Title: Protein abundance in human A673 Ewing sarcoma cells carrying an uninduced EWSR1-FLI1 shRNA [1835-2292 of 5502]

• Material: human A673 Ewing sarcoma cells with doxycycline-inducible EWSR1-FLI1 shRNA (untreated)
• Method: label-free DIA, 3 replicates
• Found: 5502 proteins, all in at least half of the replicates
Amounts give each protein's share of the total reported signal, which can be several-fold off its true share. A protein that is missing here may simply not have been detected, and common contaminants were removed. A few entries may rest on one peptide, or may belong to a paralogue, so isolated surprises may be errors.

COL1A2 (Collagen alpha-2(I) chain): 62 ppm; HEATR5B (HEAT repeat-containing protein 5B): 62 ppm; GNB2 (Guanine nucleotide-binding protein G(I)/G(S)/G(T) subunit beta-2): 62 ppm; ENPEP (Glutamyl aminopeptidase): 61 ppm; RABGAP1 (Rab GTPase-activating protein 1): 61 ppm; MFN1 (Mitofusin-1): 61 ppm; OSBPL8 (Oxysterol-binding protein-related protein 8): 61 ppm; OGFR (Opioid growth factor receptor): 61 ppm; NOL11 (Nucleolar protein 11): 61 ppm; TRA2A (Transformer-2 protein homolog alpha): 61 ppm; RNF40 (E3 ubiquitin-protein ligase BRE1B): 61 ppm; UBE2V1 (Ubiquitin-conjugating enzyme E2 variant 1): 61 ppm; UTP4 (U3 small nucleolar RNA-associated protein 4 homolog): 61 ppm; LAS1L (Ribosomal biogenesis protein LAS1L): 61 ppm; FBN1 (Fibrillin-1): 61 ppm; GALK1 (Galactokinase): 61 ppm; FAF1 (FAS-associated factor 1): 61 ppm; SUGP2 (SURP and G-patch domain-containing protein 2): 61 ppm; TMED2 (Transmembrane emp24 domain-containing protein 2): 60 ppm; TOR1AIP1 (Torsin-1A-interacting protein 1): 60 ppm; SAP18 (Histone deacetylase complex subunit SAP18): 60 ppm; MMUT (Methylmalonyl-CoA mutase, mitochondrial): 60 ppm; CD109 (CD109 antigen): 60 ppm; HBS1L (HBS1-like protein): 60 ppm; EXOSC2 (Exosome complex component RRP4): 60 ppm; WDHD1 (WD repeat and HMG-box DNA-binding protein 1): 60 ppm; RPL26 (Large ribosomal subunit protein uL24): 60 ppm; NHP2 (H/ACA ribonucleoprotein complex subunit 2): 60 ppm; GCDH (Glutaryl-CoA dehydrogenase, mitochondrial): 60 ppm.
POLDIP2 (Polymerase delta-interacting protein 2): 60 ppm; SHROOM3 (Protein Shroom3): 60 ppm; AIDA (Axin interactor, dorsalization-associated protein): 60 ppm; CLIP1 (CAP-Gly domain-containing linker protein 1): 60 ppm; SHMT1 (Serine hydroxymethyltransferase, cytosolic): 60 ppm; CRYZ (Quinone oxidoreductase): 59 ppm; CRYAB (Alpha-crystallin B chain): 59 ppm; PPFIA1 (Liprin-alpha-1): 59 ppm; HSPE1 (10 kDa heat shock protein, mitochondrial): 59 ppm; SNRPB2 (U2 small nuclear ribonucleoprotein B''): 59 ppm; DENND5A (DENN domain-containing protein 5A): 59 ppm; HMCN1 (Hemicentin-1): 59 ppm; RAE1 (mRNA export factor RAE1): 59 ppm; PIGT (GPI-anchor transamidase component PIGT): 59 ppm; GIT2 (ARF GTPase-activating protein GIT2): 59 ppm; PLCB3 (1-phosphatidylinositol 4,5-bisphosphate phosphodiesterase beta-3): 59 ppm; CBR3 (Carbonyl reductase [NADPH] 3): 59 ppm; SRSF9 (Serine/arginine-rich splicing factor 9): 59 ppm; ARL6IP4 (ADP-ribosylation factor-like protein 6-interacting protein 4): 59 ppm; NCAPD3 (Condensin-2 complex subunit D3): 59 ppm; PRKAG1 (5'-AMP-activated protein kinase subunit gamma-1): 59 ppm; NRBP1 (Nuclear receptor-binding protein): 59 ppm; CUL4B (Cullin-4B): 59 ppm; NDUFB9 (NADH dehydrogenase [ubiquinone] 1 beta subcomplex subunit 9): 58 ppm; NUP214 (Nuclear pore complex protein Nup214): 58 ppm; NIFK (MKI67 FHA domain-interacting nucleolar phosphoprotein): 58 ppm; CDH2 (Cadherin-2): 58 ppm; RAP1A (Ras-related protein Rap-1A): 58 ppm; UBA3 (NEDD8-activating enzyme E1 catalytic subunit): 58 ppm.
PPIG (Peptidyl-prolyl cis-trans isomerase G): 58 ppm; RHOA (Transforming protein RhoA): 58 ppm; MRPL23 (Large ribosomal subunit protein uL23m): 58 ppm; ECI1 (Enoyl-CoA delta isomerase 1, mitochondrial): 58 ppm; IDH3A (Isocitrate dehydrogenase [NAD] subunit alpha, mitochondrial): 58 ppm; PALS2 (Protein PALS2): 58 ppm; GPX7 (Glutathione peroxidase 7): 58 ppm; GGCT (Gamma-glutamylcyclotransferase): 58 ppm; MMS19 (MMS19 nucleotide excision repair protein homolog): 58 ppm; DDRGK1 (DDRGK domain-containing protein 1): 58 ppm; ASH2L (Set1/Ash2 histone methyltransferase complex subunit ASH2): 58 ppm; NARS2 (Asparaginyl-tRNA synthetase): 58 ppm; ITGB6 (Integrin beta-6): 58 ppm; MAP1S (Microtubule-associated protein 1S): 57 ppm; ASMTL (Probable bifunctional dTTP/UTP pyrophosphatase/methyltransferase protein): 57 ppm; MTA1 (Metastasis-associated protein MTA1): 57 ppm; MAN2A1 (Alpha-mannosidase 2): 57 ppm; LAMC1 (Laminin subunit gamma-1): 57 ppm; TSNAX (Translin-associated protein X): 57 ppm; SRRM1 (Serine/arginine repetitive matrix protein 1): 57 ppm; SKIC8 (Superkiller complex protein 8): 57 ppm; MRPL2 (Large ribosomal subunit protein uL2m): 57 ppm; STXBP1 (Syntaxin-binding protein 1): 57 ppm; AHNAK2 (Protein AHNAK2): 57 ppm; STAG2 (Cohesin subunit SA-2): 57 ppm; SNX2 (Sorting nexin-2): 57 ppm; CPT1A (Carnitine O-palmitoyltransferase 1, liver isoform): 57 ppm; PRXL2A (Peroxiredoxin-like 2A): 57 ppm; MRPS22 (Small ribosomal subunit protein mS22): 57 ppm.
CCDC88A (Girdin): 57 ppm; OSBPL9 (Oxysterol-binding protein-related protein 9): 57 ppm; GATD3 (Glutamine amidotransferase-like class 1 domain-containing protein 3, mitochondrial): 57 ppm; VAC14 (Protein VAC14 homolog): 57 ppm; MAVS (Mitochondrial antiviral-signaling protein): 57 ppm; ARHGAP35 (Rho GTPase-activating protein 35): 57 ppm; RAB3GAP1 (Rab3 GTPase-activating protein catalytic subunit): 56 ppm; USP24 (Ubiquitin carboxyl-terminal hydrolase 24): 56 ppm; SMAD4 (Mothers against decapentaplegic homolog 4): 56 ppm; MRPL38 (Large ribosomal subunit protein mL38): 56 ppm; TMED5 (Transmembrane emp24 domain-containing protein 5): 56 ppm; PPIF (Peptidyl-prolyl cis-trans isomerase F, mitochondrial): 56 ppm; NAMPT (Nicotinamide phosphoribosyltransferase): 56 ppm; RFC3 (Replication factor C subunit 3): 56 ppm; CDK6 (Cyclin-dependent kinase 6): 56 ppm; NDUFB10 (NADH dehydrogenase [ubiquinone] 1 beta subcomplex subunit 10): 56 ppm; NECTIN2 (Nectin-2): 56 ppm; POGZ (Pogo transposable element with ZNF domain): 56 ppm; TOMM34 (Mitochondrial import receptor subunit TOM34): 56 ppm; USP4 (Ubiquitin carboxyl-terminal hydrolase 4): 56 ppm; ALDH4A1 (Delta-1-pyrroline-5-carboxylate dehydrogenase, mitochondrial): 56 ppm; WDFY1 (WD repeat and FYVE domain-containing protein 1): 55 ppm; DIDO1 (Death-inducer obliterator 1): 55 ppm; RRS1 (Ribosome biogenesis regulatory protein homolog): 55 ppm; SETD3 (Actin-histidine N-methyltransferase): 55 ppm; KLC2 (Kinesin light chain 2): 55 ppm; EP400 (E1A-binding protein p400): 55 ppm; LMAN2L (VIP36-like protein): 55 ppm; TMEM205 (Transmembrane protein 205): 55 ppm.
NUP88 (Nuclear pore complex protein Nup88): 55 ppm; ERLIN1 (Erlin-1): 55 ppm; RBM27 (RNA-binding protein 27): 55 ppm; STK4 (Serine/threonine-protein kinase 4): 55 ppm; RALGAPB (Ral GTPase-activating protein subunit beta): 55 ppm; MRPL19 (Large ribosomal subunit protein bL19m): 55 ppm; GNPNAT1 (Glucosamine 6-phosphate N-acetyltransferase): 55 ppm; MYDGF (Myeloid-derived growth factor): 55 ppm; RAB5A (Ras-related protein Rab-5A): 55 ppm; EHD2 (EH domain-containing protein 2): 55 ppm; PRPSAP2 (Phosphoribosyl pyrophosphate synthase-associated protein 2): 54 ppm; CNP (2',3'-cyclic-nucleotide 3'-phosphodiesterase): 54 ppm; RFC5 (Replication factor C subunit 5): 54 ppm; PPIL4 (Peptidyl-prolyl cis-trans isomerase-like 4): 54 ppm; TMTC3 (Protein O-mannosyl-transferase TMTC3): 54 ppm; ATP6V1H (V-type proton ATPase subunit H): 54 ppm; RHOG (Rho-related GTP-binding protein RhoG): 54 ppm; FADS1 (Acyl-CoA (8-3)-desaturase): 54 ppm; ZNF766 (Zinc finger protein 766): 54 ppm; SMARCA1 (SWI/SNF-related matrix-associated actin-dependent regulator of chromatin subfamily A member 1): 54 ppm; CDH11 (Cadherin-11): 54 ppm; PPP1R14B (Protein phosphatase 1 regulatory subunit 14B): 54 ppm; PMPCA (Mitochondrial-processing peptidase subunit alpha): 54 ppm; KIFBP (KIF-binding protein): 54 ppm; PPP2CA (Serine/threonine-protein phosphatase 2A catalytic subunit alpha isoform): 54 ppm; PPP1R10 (Serine/threonine-protein phosphatase 1 regulatory subunit 10): 54 ppm; ZC3H14 (Zinc finger CCCH domain-containing protein 14): 54 ppm; ATP6V0D1 (V-type proton ATPase subunit d 1): 54 ppm; ECI2 (Enoyl-CoA delta isomerase 2): 54 ppm.
DHX36 (ATP-dependent DNA/RNA helicase DHX36): 53 ppm; DDX19A (ATP-dependent RNA helicase DDX19A): 53 ppm; PTPN13 (Tyrosine-protein phosphatase non-receptor type 13): 53 ppm; UTP11 (Probable U3 small nucleolar RNA-associated protein 11): 53 ppm; SAR1B (Small COPII coat GTPase SAR1B): 53 ppm; LRBA (Lipopolysaccharide-responsive and beige-like anchor protein): 53 ppm; EXOSC8 (Exosome complex component RRP43): 53 ppm; ARL1 (ADP-ribosylation factor-like protein 1): 53 ppm; DNPEP (Aspartyl aminopeptidase): 53 ppm; VPS4A (Vacuolar protein sorting-associated protein 4A): 53 ppm; SEC24A (Protein transport protein Sec24A): 53 ppm; TM9SF4 (Transmembrane 9 superfamily member 4): 53 ppm; ENPP1 (Ectonucleotide pyrophosphatase/phosphodiesterase family member 1): 53 ppm; SNX6 (Sorting nexin-6): 53 ppm; EIF4G3 (Eukaryotic translation initiation factor 4 gamma 3): 53 ppm; RABEP1 (Rab GTPase-binding effector protein 1): 53 ppm; ZC3H11A (Zinc finger CCCH domain-containing protein 11A): 53 ppm; LSM4 (U6 snRNA-associated Sm-like protein LSm4): 53 ppm; CHCHD1 (Small ribosomal subunit protein mS37): 53 ppm; HOOK1 (Protein Hook homolog 1): 52 ppm; YLPM1 (YLP motif-containing protein 1): 52 ppm; GTF3C1 (General transcription factor 3C polypeptide 1): 52 ppm; TPD52L2 (Tumor protein D54): 52 ppm; SLC25A22 (Mitochondrial glutamate carrier 1): 52 ppm; MESD (LRP chaperone MESD): 52 ppm; ZC3H18 (Zinc finger CCCH domain-containing protein 18): 52 ppm; SLC27A4 (Long-chain fatty acid transport protein 4): 52 ppm; MGST3 (Glutathione S-transferase 3, mitochondrial): 52 ppm; NAA10 (N-alpha-acetyltransferase 10): 52 ppm.
ARPC5L (Actin-related protein 2/3 complex subunit 5-like protein): 52 ppm; CAB39 (Calcium-binding protein 39): 52 ppm; SLC5A6 (Sodium-dependent multivitamin transporter): 52 ppm; NUDT1 (Oxidized purine nucleoside triphosphate hydrolase): 52 ppm; GORASP2 (Golgi reassembly-stacking protein 2): 52 ppm; GOLGA2 (Golgin subfamily A member 2): 52 ppm; TPM1 (Tropomyosin alpha-1 chain): 52 ppm; KIF14 (Kinesin-like protein KIF14): 52 ppm; SLFN11 (Schlafen family member 11): 52 ppm; PRPF3 (U4/U6 small nuclear ribonucleoprotein Prp3): 52 ppm; DHX8 (ATP-dependent RNA helicase DHX8): 52 ppm; ACTR10 (Actin-related protein 10): 52 ppm; TYRP1 (5,6-dihydroxyindole-2-carboxylic acid oxidase): 52 ppm; ENOPH1 (Enolase-phosphatase E1): 51 ppm; SCYL2 (SCY1-like protein 2): 51 ppm; CHID1 (Chitinase domain-containing protein 1): 51 ppm; NCEH1 (Neutral cholesterol ester hydrolase 1): 51 ppm; SCFD1 (Sec1 family domain-containing protein 1): 51 ppm; ARF5 (ADP-ribosylation factor 5): 51 ppm; SHTN1 (Shootin-1): 51 ppm; DUOX1 (Dual oxidase 1): 51 ppm; GLB1 (Beta-galactosidase): 51 ppm; ZFYVE1 (Zinc finger FYVE domain-containing protein 1): 51 ppm; PLK1 (Serine/threonine-protein kinase PLK1): 51 ppm; PRPF31 (U4/U6 small nuclear ribonucleoprotein Prp31): 51 ppm; UBE2V2 (Ubiquitin-conjugating enzyme E2 variant 2): 51 ppm; FNTA (Protein farnesyltransferase/geranylgeranyltransferase type-1 subunit alpha): 51 ppm; SCN7A (Sodium channel protein type 7 subunit alpha): 51 ppm; FAF2 (FAS-associated factor 2): 51 ppm.
SIPA1 (Signal-induced proliferation-associated protein 1): 51 ppm; CES4A (Carboxylesterase 4A): 51 ppm; PDCD10 (Programmed cell death protein 10): 51 ppm; MICALL1 (MICAL-like protein 1): 51 ppm; BANF1 (Barrier-to-autointegration factor): 50 ppm; AHCYL1 (S-adenosylhomocysteine hydrolase-like protein 1): 50 ppm; PIN4 (Peptidyl-prolyl cis-trans isomerase NIMA-interacting 4): 50 ppm; RPRD1B (Regulation of nuclear pre-mRNA domain-containing protein 1B): 50 ppm; NELFE (Negative elongation factor E): 50 ppm; YRDC (Threonylcarbamoyl-AMP synthase): 50 ppm; ARFGAP1 (ADP-ribosylation factor GTPase-activating protein 1): 50 ppm; ELOC (Elongin-C): 50 ppm; LPP (Lipoma-preferred partner): 50 ppm; BRIX1 (Ribosome biogenesis protein BRX1 homolog): 50 ppm; WDR74 (WD repeat-containing protein 74): 50 ppm; RPL7L1 (Ribosomal protein uL30-like): 50 ppm; CHTOP (Chromatin target of PRMT1 protein): 50 ppm; TRIP11 (Thyroid receptor-interacting protein 11): 50 ppm; TANC1 (Protein TANC1): 50 ppm; UQCRFS1 (Cytochrome b-c1 complex subunit Rieske, mitochondrial): 50 ppm; ITGAV (Integrin alpha-V): 50 ppm; DDAH2 (Putative hydrolase DDAH2): 50 ppm; UBE4B (Ubiquitin conjugation factor E4 B): 50 ppm; RBM10 (RNA-binding protein 10): 50 ppm; PPP6R1 (Serine/threonine-protein phosphatase 6 regulatory subunit 1): 50 ppm; ADCK2 (Uncharacterized aarF domain-containing protein kinase 2): 49 ppm; CPD (Carboxypeptidase D): 49 ppm; DERL2 (Derlin-2): 49 ppm; PRP4K (Serine/threonine-protein kinase PRP4 homolog): 49 ppm.
MPI (Mannose-6-phosphate isomerase): 49 ppm; EARS2 (Nondiscriminating glutamyl-tRNA synthetase EARS2, mitochondrial): 49 ppm; KIF2C (Kinesin-like protein KIF2C): 49 ppm; EXOC7 (Exocyst complex component 7): 49 ppm; BMS1 (Ribosome biogenesis protein BMS1 homolog): 49 ppm; WASHC4 (WASH complex subunit 4): 49 ppm; ANAPC7 (Anaphase-promoting complex subunit 7): 49 ppm; GAR1 (H/ACA ribonucleoprotein complex subunit 1): 49 ppm; SNU13 (NHP2-like protein 1): 49 ppm; RAB13 (Ras-related protein Rab-13): 49 ppm; PDPR (Pyruvate dehydrogenase phosphatase regulatory subunit, mitochondrial): 49 ppm; ISOC2 (Isochorismatase domain-containing protein 2): 49 ppm; ARMC1 (Armadillo repeat-containing protein 1): 49 ppm; MRPL24 (Large ribosomal subunit protein uL24m): 49 ppm; CDK2 (Cyclin-dependent kinase 2): 49 ppm; USP8 (Ubiquitin carboxyl-terminal hydrolase 8): 49 ppm; MIA3 (Transport and Golgi organization protein 1 homolog): 49 ppm; OAS2 (2'-5'-oligoadenylate synthase 2): 49 ppm; COTL1 (Coactosin-like protein): 48 ppm; CRABP1 (Cellular retinoic acid-binding protein 1): 48 ppm; ADAM15 (Disintegrin and metalloproteinase domain-containing protein 15): 48 ppm; LRATD2 (Protein LRATD2): 48 ppm; DNAJC11 (DnaJ homolog subfamily C member 11): 48 ppm; POLD3 (DNA polymerase delta subunit 3): 48 ppm; EIF2B2 (Translation initiation factor eIF2B subunit beta): 48 ppm; TXN (Thioredoxin): 48 ppm; MAPK3 (Mitogen-activated protein kinase 3): 48 ppm; WDR5 (WD repeat-containing protein 5): 48 ppm; POLD2 (DNA polymerase delta subunit 2): 48 ppm.
PCBD2 (Pterin-4-alpha-carbinolamine dehydratase 2): 48 ppm; PDCD4 (Programmed cell death protein 4): 48 ppm; IFT122 (Intraflagellar transport protein 122 homolog): 48 ppm; BPNT2 (Golgi-resident adenosine 3',5'-bisphosphate 3'-phosphatase): 48 ppm; NIPSNAP1 (Protein NipSnap homolog 1): 48 ppm; ISG15 (Ubiquitin-like protein ISG15): 48 ppm; EBNA1BP2 (Probable rRNA-processing protein EBP2): 48 ppm; ATP6V1G1 (V-type proton ATPase subunit G 1): 48 ppm; SAFB2 (Scaffold attachment factor B2): 48 ppm; ANKFY1 (Rabankyrin-5): 48 ppm; UACA (Uveal autoantigen with coiled-coil domains and ankyrin repeats): 48 ppm; TFAM (Transcription factor A, mitochondrial): 48 ppm; STAMBP (STAM-binding protein): 48 ppm; SRA1 (Steroid receptor RNA activator 1): 48 ppm; LSM2 (U6 snRNA-associated Sm-like protein LSm2): 48 ppm; LEMD2 (LEM domain-containing protein 2): 48 ppm; GSTO1 (Glutathione S-transferase omega-1): 48 ppm; PPP2R1B (Serine/threonine-protein phosphatase 2A 65 kDa regulatory subunit A beta isoform): 48 ppm; C11orf54 (Ester hydrolase C11orf54): 48 ppm; BCAT2 (Branched-chain-amino-acid aminotransferase, mitochondrial): 48 ppm; FARP1 (FERM, ARHGEF and pleckstrin domain-containing protein 1): 48 ppm; COPS6 (COP9 signalosome complex subunit 6): 47 ppm; PPFIBP1 (Liprin-beta-1): 47 ppm; DNAH5 (Dynein axonemal heavy chain 5): 47 ppm; WBP11 (WW domain-binding protein 11): 47 ppm; MYO5A (Unconventional myosin-Va): 47 ppm; XAB2 (Pre-mRNA-splicing factor SYF1): 47 ppm; PIWIL1 (Piwi-like protein 1): 47 ppm; NUDT2 (Bis(5'-nucleosyl)-tetraphosphatase [asymmetrical]): 47 ppm.
NADK2 (NAD kinase 2, mitochondrial): 47 ppm; CCDC6 (Coiled-coil domain-containing protein 6): 47 ppm; BAZ1A (Bromodomain adjacent to zinc finger domain protein 1A): 47 ppm; HERC4 (Probable E3 ubiquitin-protein ligase HERC4): 47 ppm; RPA3 (Replication protein A 14 kDa subunit): 47 ppm; SUMF2 (Inactive C-alpha-formylglycine-generating enzyme 2): 47 ppm; PPP3CA (Protein phosphatase 3 catalytic subunit alpha): 47 ppm; RACGAP1 (Rac GTPase-activating protein 1): 47 ppm; SPARC (SPARC): 47 ppm; PRPS2 (Ribose-phosphate pyrophosphokinase 2): 47 ppm; PDXDC1 (Pyridoxal-dependent decarboxylase domain-containing protein 1): 47 ppm; PSAP (Prosaposin): 46 ppm; TPP1 (Tripeptidyl-peptidase 1): 46 ppm; NCOA5 (Nuclear receptor coactivator 5): 46 ppm; ERGIC3 (Endoplasmic reticulum-Golgi intermediate compartment protein 3): 46 ppm; ABCB11 (Bile salt export pump): 46 ppm; PRCP (Lysosomal Pro-X carboxypeptidase): 46 ppm; GIPC1 (PDZ domain-containing protein GIPC1): 46 ppm; POLR2E (DNA-directed RNA polymerases I, II, and III subunit RPABC1): 46 ppm; ANO6 (Anoctamin-6): 46 ppm; CNIH4 (Protein cornichon homolog 4): 46 ppm; HGH1 (Protein HGH1 homolog): 46 ppm; RNF20 (E3 ubiquitin-protein ligase BRE1A): 46 ppm; LGALS3 (Galectin-3): 46 ppm; DDX54 (ATP-dependent RNA helicase DDX54): 46 ppm; QKI (KH domain-containing RNA-binding protein QKI): 46 ppm; CNOT3 (CCR4-NOT transcription complex subunit 3): 46 ppm; DERA (Deoxyribose-phosphate aldolase): 46 ppm; PHF6 (PHD finger protein 6): 46 ppm.
OPLAH (5-oxoprolinase): 46 ppm; RBMX (RNA-binding motif protein, X chromosome): 46 ppm; ANKLE2 (Ankyrin repeat and LEM domain-containing protein 2): 46 ppm; WHRN (Whirlin): 46 ppm; CDC40 (Pre-mRNA-processing factor 17): 46 ppm; GBP5 (Guanylate-binding protein 5): 46 ppm; DCXR (L-xylulose reductase): 46 ppm; MICALL2 (MICAL-like protein 2): 46 ppm; DDX50 (ATP-dependent RNA helicase DDX50): 46 ppm; SRPK1 (SRSF protein kinase 1): 46 ppm; M6PR (Cation-dependent mannose-6-phosphate receptor): 46 ppm; PAK4 (Serine/threonine-protein kinase PAK 4): 45 ppm; PTBP3 (Polypyrimidine tract-binding protein 3): 45 ppm; NOP14 (Nucleolar protein 14): 45 ppm; MYH11 (Myosin-11): 45 ppm; OSTC (Oligosaccharyltransferase complex subunit OSTC): 45 ppm; C8orf82 (UPF0598 protein C8orf82): 45 ppm; TRMT2A (tRNA (uracil-5-)-methyltransferase homolog A): 45 ppm; PYM1 (Partner of Y14 and mago): 45 ppm; DECR1 (2,4-dienoyl-CoA reductase [(3E)-enoyl-CoA-producing], mitochondrial): 45 ppm; RAPH1 (Ras-associated and pleckstrin homology domains-containing protein 1): 45 ppm; THOC1 (THO complex subunit 1): 45 ppm; HIBCH (3-hydroxyisobutyryl-CoA hydrolase, mitochondrial): 45 ppm; RPTOR (Regulatory-associated protein of mTOR): 45 ppm; NEK9 (Serine/threonine-protein kinase Nek9): 45 ppm; EIF2B1 (Translation initiation factor eIF2B subunit alpha): 45 ppm; NELFCD (Negative elongation factor C/D): 45 ppm; CTBP2 (C-terminal-binding protein 2): 45 ppm; HSPA14 (Heat shock 70 kDa protein 14): 45 ppm.
RALA (Ras-related protein Ral-A): 45 ppm; COASY (Bifunctional coenzyme A synthase): 45 ppm; STXBP2 (Syntaxin-binding protein 2): 45 ppm; SPTLC1 (Serine palmitoyltransferase 1): 45 ppm; DHX38 (Pre-mRNA-splicing factor ATP-dependent RNA helicase PRP16): 45 ppm; HMGA2 (High mobility group protein HMGI-C): 45 ppm; SIN3A (Paired amphipathic helix protein Sin3a): 45 ppm; LRRC41 (Leucine-rich repeat-containing protein 41): 44 ppm; NOL6 (Nucleolar protein 6): 44 ppm; SLIRP (SRA stem-loop-interacting RNA-binding protein, mitochondrial): 44 ppm; GEMIN4 (Gem-associated protein 4): 44 ppm; PBRM1 (Protein polybromo-1): 44 ppm; POLR1A (DNA-directed RNA polymerase I subunit RPA1): 44 ppm; PARVA (Alpha-parvin): 44 ppm; LACTB2 (Endoribonuclease LACTB2): 44 ppm; TMT1B (Thiol S-methyltransferase TMT1B): 44 ppm; S100A11 (Protein S100-A11): 44 ppm; PPP4R2 (Serine/threonine-protein phosphatase 4 regulatory subunit 2): 44 ppm; PUS1 (Pseudouridylate synthase 1 homolog): 44 ppm; ADPRS (ADP-ribosylhydrolase ARH3): 44 ppm; TUBB4A (Tubulin beta-4A chain): 44 ppm; ARIH1 (E3 ubiquitin-protein ligase ARIH1): 44 ppm; PHIP (PH-interacting protein): 44 ppm; RMDN3 (Regulator of microtubule dynamics protein 3): 44 ppm; SNTB2 (Beta-2-syntrophin): 43 ppm; PACS1 (Phosphofurin acidic cluster sorting protein 1): 43 ppm; DES (Desmin): 43 ppm; ACTN2 (Alpha-actinin-2): 43 ppm; ATP5PD (ATP synthase peripheral stalk subunit d, mitochondrial): 43 ppm.
RBM4 (RNA-binding protein 4): 43 ppm; YTHDF2 (YTH domain-containing family protein 2): 43 ppm; RHOT2 (Mitochondrial Rho GTPase 2): 43 ppm; SEC24B (Protein transport protein Sec24B): 43 ppm; ATRX (Transcriptional regulator ATRX): 43 ppm; SMARCE1 (SWI/SNF-related matrix-associated actin-dependent regulator of chromatin subfamily E member 1): 43 ppm; DDI2 (Protein DDI1 homolog 2): 43 ppm; ASNS (Asparagine synthetase [glutamine-hydrolyzing]): 43 ppm; MRPS5 (Small ribosomal subunit protein uS5m): 43 ppm; DLG1 (Disks large homolog 1): 43 ppm; PSMD10 (26S proteasome non-ATPase regulatory subunit 10): 43 ppm; MRPL10 (Large ribosomal subunit protein uL10m): 43 ppm; MPRIP (Myosin phosphatase Rho-interacting protein): 43 ppm; UBE2S (Ubiquitin-conjugating enzyme E2 S): 43 ppm; MMAB (Corrinoid adenosyltransferase MMAB): 43 ppm; NIF3L1 (NIF3-like protein 1): 43 ppm; WDR82 (WD repeat-containing protein 82): 43 ppm; FLAD1 (FAD synthase): 43 ppm; IL1RAP (Interleukin-1 receptor accessory protein): 42 ppm; LOX (Protein-lysine 6-oxidase): 42 ppm; TRIP13 (Pachytene checkpoint protein 2 homolog): 42 ppm; WDR18 (WD repeat-containing protein 18): 42 ppm; CRMP1 (Dihydropyrimidinase-related protein 1): 42 ppm; CEBPZ (CCAAT/enhancer-binding protein zeta): 42 ppm; KCNB1 (Potassium voltage-gated channel subfamily B member 1): 42 ppm; RAB34 (Ras-related protein Rab-34): 42 ppm; BAIAP2 (BAR/IMD domain-containing adapter protein 2): 42 ppm; TOMM5 (Mitochondrial import receptor subunit TOM5 homolog): 42 ppm; DLGAP5 (Disks large-associated protein 5): 42 ppm.
TPX2 (Targeting protein for Xklp2): 42 ppm; SNX3 (Sorting nexin-3): 42 ppm; CROCC (Rootletin): 42 ppm; UBXN7 (UBX domain-containing protein 7): 42 ppm; NXN (Nucleoredoxin): 42 ppm; RASGRP4 (RAS guanyl-releasing protein 4): 42 ppm; PRKACA (cAMP-dependent protein kinase catalytic subunit alpha): 42 ppm; AHCTF1 (Protein ELYS): 42 ppm; LZIC (Protein LZIC): 42 ppm; CTSA (Lysosomal protective protein): 42 ppm; ATG3 (Ubiquitin-like-conjugating enzyme ATG3): 42 ppm; POLA1 (DNA polymerase alpha catalytic subunit): 42 ppm; INPP5D (Phosphatidylinositol 3,4,5-trisphosphate 5-phosphatase 1): 42 ppm; AKAP8 (A-kinase anchor protein 8): 42 ppm; NDUFS7 (NADH dehydrogenase [ubiquinone] iron-sulfur protein 7, mitochondrial): 42 ppm; UBR5 (E3 ubiquitin-protein ligase UBR5): 42 ppm; CEP250 (Centrosome-associated protein CEP250): 42 ppm; RAI14 (Ankycorbin): 42 ppm; TRIP10 (Cdc42-interacting protein 4): 42 ppm; MOB4 (MOB-like protein phocein): 41 ppm; SARM1 (NAD(+) hydrolase SARM1): 41 ppm; MRPL1 (Large ribosomal subunit protein uL1m): 41 ppm; FOCAD (Focadhesin): 41 ppm; PSMF1 (Proteasome inhibitor PI31 subunit): 41 ppm; FKBP15 (FK506-binding protein 15): 41 ppm; HECTD3 (E3 ubiquitin-protein ligase HECTD3): 41 ppm; TIAL1 (Nucleolysin TIAR): 41 ppm; CLNS1A (Methylosome subunit pICln): 41 ppm; ARPC1B (Actin-related protein 2/3 complex subunit 1B): 41 ppm.
MTX1 (Metaxin-1): 41 ppm; TBXAS1 (Thromboxane-A synthase): 41 ppm; THOC6 (THO complex subunit 6): 41 ppm; ALCAM (CD166 antigen): 41 ppm; GJA1 (Gap junction alpha-1 protein): 41 ppm; NTMT1 (N-terminal Xaa-Pro-Lys N-methyltransferase 1): 41 ppm; IST1 (IST1 homolog): 41 ppm; RBBP5 (Retinoblastoma-binding protein 5): 41 ppm; GNE (Bifunctional UDP-N-acetylglucosamine 2-epimerase/N-acetylmannosamine kinase): 41 ppm; MRPS16 (Small ribosomal subunit protein bS16m): 41 ppm; EXD2 (Exonuclease 3'-5' domain-containing protein 2): 41 ppm; ARHGDIB (Rho GDP-dissociation inhibitor 2): 41 ppm; ACAP2 (Arf-GAP with coiled-coil, ANK repeat and PH domain-containing protein 2): 41 ppm; ENO3 (Beta-enolase): 41 ppm; MRPS23 (Small ribosomal subunit protein mS23): 41 ppm; REXO2 (Oligoribonuclease, mitochondrial): 41 ppm; HDHD2 (Haloacid dehalogenase-like hydrolase domain-containing protein 2): 41 ppm; ACACA (Acetyl-CoA carboxylase 1): 40 ppm; OCIAD2 (OCIA domain-containing protein 2): 40 ppm; VPS52 (Vacuolar protein sorting-associated protein 52 homolog): 40 ppm; CCDC124 (Coiled-coil domain-containing protein 124): 40 ppm; NTPCR (Cancer-related nucleoside-triphosphatase): 40 ppm; COX6C (Cytochrome c oxidase subunit 6C): 40 ppm.